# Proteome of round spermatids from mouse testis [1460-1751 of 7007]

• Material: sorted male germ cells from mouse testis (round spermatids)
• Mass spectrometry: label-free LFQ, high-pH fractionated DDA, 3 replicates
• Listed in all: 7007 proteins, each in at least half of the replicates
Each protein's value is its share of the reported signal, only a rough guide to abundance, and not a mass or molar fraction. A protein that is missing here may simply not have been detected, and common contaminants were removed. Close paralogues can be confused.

1460. Vdac1: 110 ppm
1461. Cdk13: 110 ppm
1462. Ube2v1: 110 ppm
1463. Sirt1: 110 ppm
1464. Hook2: 110 ppm
1465. Tm9sf3: 110 ppm
1466. Pex14: 110 ppm
1467. Polr1c: 110 ppm
1468. Samm50: 110 ppm
1469. Atp5f1d: 110 ppm
1470. Akr1e2: 110 ppm
1471. Tpx2: 110 ppm
1472. Arhgap5: 110 ppm
1473. Ube2o: 110 ppm
1474. Oxct1: 110 ppm
1475. Acad9: 110 ppm
1476. Cdk11b: 110 ppm
1477. Scrib: 110 ppm
1478. Dkkl1: 110 ppm
1479. Wapl: 110 ppm
1480. Gnpnat1: 110 ppm
1481. Tmem230: 110 ppm
1482. Ralgps2: 110 ppm
1483. Tasor2: 110 ppm
1484. Nphp1: 110 ppm
1485. Ccdc171: 110 ppm
1486. Ift80: 110 ppm
1487. Celf1: 110 ppm
1488. Arfgap2: 110 ppm
1489. Tial1: 110 ppm
1490. Ttc27: 110 ppm
1491. Mrpl12: 110 ppm
1492. Arglu1: 110 ppm
1493. H1-0: 110 ppm
1494. Ano10: 110 ppm
1495. Sox30: 110 ppm
1496. Srp14: 110 ppm
1497. Dctn4: 110 ppm
1498. Piezo2: 100 ppm
1499. Efhd1: 100 ppm
1500. Csnk2a1: 100 ppm
1501. Snrpc: 100 ppm
1502. Clip1: 100 ppm
1503. Hypk: 100 ppm
1504. Pcca: 100 ppm
1505. Mat2a: 100 ppm
1506. Rprd1b: 100 ppm
1507. Card11: 100 ppm
1508. Rrm1: 100 ppm
1509. Phyhipl: 100 ppm
1510. Eif3m: 100 ppm
1511. Ppme1: 100 ppm
1512. Cd2bp2: 100 ppm
1513. Ncln: 100 ppm
1514. Git1: 100 ppm
1515. Cby2: 100 ppm
1516. Cpsf7: 100 ppm
1517. Abcf2: 100 ppm
1518. Timm50: 100 ppm
1519. Dhrs7b: 100 ppm
1520. Mogs: 100 ppm
1521. Acat2: 100 ppm
1522. Cers3: 100 ppm
1523. Hdhd2: 100 ppm
1524. Atp6v1d: 100 ppm
1525. Fkbp8: 100 ppm
1526. Stau1: 100 ppm
1527. Fam136a: 100 ppm
1528. Ak7: 100 ppm
1529. Cfap206: 100 ppm
1530. Dmrtb1: 100 ppm
1531. Kif27: 100 ppm
1532. Ranbp17: 100 ppm
1533. Vbp1: 100 ppm
1534. Dazl: 100 ppm
1535. Birc6: 100 ppm
1536. Eif2b2: 100 ppm
1537. Tfip11: 100 ppm
1538. Cmpk1: 100 ppm
1539. Ccdc89: 100 ppm
1540. LRWD1: 100 ppm
1541. Rbm46: 100 ppm
1542. Cdk2: 100 ppm
1543. Ppp1r10: 100 ppm
1544. Arhgdia: 100 ppm
1545. Cbx5: 100 ppm
1546. Sar1b: 100 ppm
1547. Slc39a10: 100 ppm
1548. Ap2m1: 100 ppm
1549. Dnm3: 100 ppm
1550. Ggt7: 100 ppm
1551. Rsph3a/Rsph3b: 100 ppm
1552. Acsl1: 100 ppm
1553. Rb1cc1: 99 ppm
1554. Znf318: 99 ppm
1555. Them4: 99 ppm
1556. Snx6: 99 ppm
1557. Cdc73: 99 ppm
1558. Eif4b: 99 ppm
1559. Pds5b: 99 ppm
1560. Elac2: 99 ppm
1561. Crem: 99 ppm
1562. Pus10: 99 ppm
1563. Map2k2: 98 ppm
1564. Calcoco1: 98 ppm
1565. Atp5mk: 98 ppm
1566. Cul9: 98 ppm
1567. Pole3: 98 ppm
1568. Cdk7: 98 ppm
1569. Man2b2: 98 ppm
1570. Bin2: 98 ppm
1571. Nemf: 98 ppm
1572. Ipo7: 98 ppm
1573. Gclm: 98 ppm
1574. Haus1: 98 ppm
1575. Ints1: 98 ppm
1576. Lnpk: 98 ppm
1577. Rtn1: 98 ppm
1578. Ercc3: 98 ppm
1579. Odf2: 98 ppm
1580. Ndufa7: 98 ppm
1581. Slc25a10: 97 ppm
1582. Suox: 97 ppm
1583. Vps29: 97 ppm
1584. Srsf10: 97 ppm
1585. Ssx2ip: 97 ppm
1586. Phf5a: 97 ppm
1587. Tex22: 97 ppm
1588. Tacc3: 97 ppm
1589. Nsun2: 97 ppm
1590. Spag7: 96 ppm
1591. Ndufs7: 96 ppm
1592. Wars1: 96 ppm
1593. Shmt2: 96 ppm
1594. Atp6v1e2: 96 ppm
1595. Mtmr9: 96 ppm
1596. Ppp2r5c: 96 ppm
1597. Slain2: 96 ppm
1598. Fxr2: 95 ppm
1599. Pigt: 95 ppm
1600. Ift46: 95 ppm
1601. Tdrd12: 95 ppm
1602. Smg6: 95 ppm
1603. Kdm1a: 95 ppm
1604. Edf1: 95 ppm
1605. Memo1: 95 ppm
1606. Gnao1: 95 ppm
1607. Cfap161: 95 ppm
1608. Myo9a: 95 ppm
1609. Got2: 95 ppm
1610. Cabs1: 95 ppm
1611. Gng5: 94 ppm
1612. Ythdc1: 94 ppm
1613. Oxct2a/Oxct2b: 94 ppm
1614. Prc1: 94 ppm
1615. Smpd4: 94 ppm
1616. Igbp1b: 94 ppm
1617. Kyat1: 94 ppm
1618. Cfdp1: 94 ppm
1619. Dpysl3: 94 ppm
1620. Cops7a: 93 ppm
1621. Gtf2h1: 93 ppm
1622. Bola2: 93 ppm
1623. Npc2: 93 ppm
1624. Oxsr1: 93 ppm
1625. Zdhhc13: 93 ppm
1626. Ccdc47: 93 ppm
1627. Dnaaf3: 93 ppm
1628. Gstm1: 93 ppm
1629. Lsm12: 93 ppm
1630. Aimp2: 93 ppm
1631. Abcf1: 93 ppm
1632. Cbx3: 93 ppm
1633. Nup188: 93 ppm
1634. Pgam5: 93 ppm
1635. Thnsl1: 93 ppm
1636. Stxbp1: 93 ppm
1637. Glg1: 92 ppm
1638. Aifm1: 92 ppm
1639. Ap3d1: 92 ppm
1640. Eci1: 92 ppm
1641. Arl8a: 92 ppm
1642. Arl2bp: 92 ppm
1643. Ncbp2: 92 ppm
1644. Abhd10: 92 ppm
1645. Sf3b4: 92 ppm
1646. Saxo4: 92 ppm
1647. Cox17: 92 ppm
1648. Ccdc12: 92 ppm
1649. Stx17: 92 ppm
1650. Mapk1: 91 ppm
1651. Dhx36: 91 ppm
1652. Rfc2: 91 ppm
1653. Synj1: 91 ppm
1654. Mcf2l: 91 ppm
1655. Chchd3: 91 ppm
1656. Sprtn: 91 ppm
1657. Rprd2: 91 ppm
1658. Thumpd3: 91 ppm
1659. Rtn3: 91 ppm
1660. Get4: 91 ppm
1661. Por: 91 ppm
1662. Heatr5b: 91 ppm
1663. Clpx: 91 ppm
1664. Dnmt1: 90 ppm
1665. Anp32a: 90 ppm
1666. Armc6: 90 ppm
1667. Yrdc: 90 ppm
1668. Cul4b: 90 ppm
1669. Tjp1: 90 ppm
1670. Cep85: 90 ppm
1671. Haus4: 90 ppm
1672. Mgat4d: 90 ppm
1673. Ssr1: 89 ppm
1674. Rad18: 89 ppm
1675. Psph: 89 ppm
1676. Nudcd3: 89 ppm
1677. Eps15l1: 89 ppm
1678. Smarce1: 89 ppm
1679. Dhfr: 89 ppm
1680. Setd3: 89 ppm
1681. Dync1li1: 89 ppm
1682. Erlin1: 89 ppm
1683. Ermp1: 89 ppm
1684. Donson: 89 ppm
1685. Nop9: 89 ppm
1686. Acbd3: 89 ppm
1687. Lmna: 89 ppm
1688. Clpp: 89 ppm
1689. Nek1: 89 ppm
1690. Sfn: 89 ppm
1691. Arfgef2: 88 ppm
1692. Lpcat3: 88 ppm
1693. Ift57: 88 ppm
1694. Plbd2: 88 ppm
1695. Dcaf7: 88 ppm
1696. Gtf2h4: 88 ppm
1697. Dmxl2: 88 ppm
1698. Rbm12: 88 ppm
1699. Vps33b: 88 ppm
1700. Synrg: 88 ppm
1701. Mnat1: 88 ppm
1702. Pih1d1: 88 ppm
1703. Eef1e1: 88 ppm
1704. Pgrmc1: 88 ppm
1705. Actr3: 88 ppm
1706. Dnajc11: 87 ppm
1707. Iws1: 87 ppm
1708. Cpne1: 87 ppm
1709. Tm9sf4: 87 ppm
1710. Gclc: 87 ppm
1711. Dnajb6: 87 ppm
1712. Ment: 87 ppm
1713. Dctn3: 87 ppm
1714. Aqr: 87 ppm
1715. Gtsf1: 86 ppm
1716. Gtpbp4: 86 ppm
1717. Chchd2: 86 ppm
1718. Spata20: 86 ppm
1719. Prdx2: 86 ppm
1720. Ndufs5: 86 ppm
1721. Vrk3: 86 ppm
1722. Atg3: 86 ppm
1723. Drg1: 86 ppm
1724. Ppp6c: 86 ppm
1725. Chmp2a: 86 ppm
1726. Pmm2: 86 ppm
1727. Fsd1l: 85 ppm
1728. Crnkl1: 85 ppm
1729. Bag1: 85 ppm
1730. Gart: 85 ppm
1731. Nelfa: 85 ppm
1732. Dvl2: 85 ppm
1733. Nfu1: 85 ppm
1734. Arf5: 85 ppm
1735. Mark2: 85 ppm
1736. Rpl36: 85 ppm
1737. Cenpc: 85 ppm
1738. Dbnl: 85 ppm
1739. Grpel1: 84 ppm
1740. Emc1: 84 ppm
1741. Syce2: 84 ppm
1742. Trappc3: 84 ppm
1743. Nop58: 84 ppm
1744. Fbxw7: 84 ppm
1745. Hook1: 84 ppm
1746. Naxd: 84 ppm
1747. Bbs2: 84 ppm
1748. Nup107: 84 ppm
1749. Ostc: 84 ppm
1750. Syce1l: 84 ppm
1751. Aamdc: 84 ppm